Title: SAOUHSC_02258 Nitroreductase domain-containing protein, Staphylococcus aureus

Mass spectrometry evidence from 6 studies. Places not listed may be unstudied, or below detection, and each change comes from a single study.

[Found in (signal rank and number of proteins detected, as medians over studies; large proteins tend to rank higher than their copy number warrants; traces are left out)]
• cultured cells  rank 720 of 1500 (5 studies, 200 to 1100)

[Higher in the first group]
• 3.13 µM I16 vs DMSO, stationary phase — Staphylococcus aureus NCTC 8325 cultures in stationary growth phase — 1.5-fold (n=3)

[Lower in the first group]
• sorafenib-resistant isolate (1st) vs wild type — Staphylococcus aureus NCTC 8325 cells grown in B medium — 1.9-fold (n=4)
• sorafenib-resistant isolate (2nd) vs wild type — Staphylococcus aureus NCTC 8325 cells grown in B medium — 2.3-fold (n=4)
• A549 cell infection environment vs TSB medium — ciprofloxacin-sensitive Staphylococcus aureus (strain NCTC 8325 background) — 1.6-fold (n=3)
• ciprofloxacin-resistant vs ciprofloxacin-sensitive strain, both in TSB medium — ciprofloxacin-resistant Staphylococcus aureus (strain NCTC 8325 background) vs ciprofloxacin-sensitive Staphylococcus aureus (strain NCTC 8325 background) — 2.8-fold (n=3)
• monensin-resistant mutant 3 vs susceptible parent strain — Staphylococcus aureus USA300 JE2 strains grown in Mueller-Hinton broth — 1.4-fold (n=2)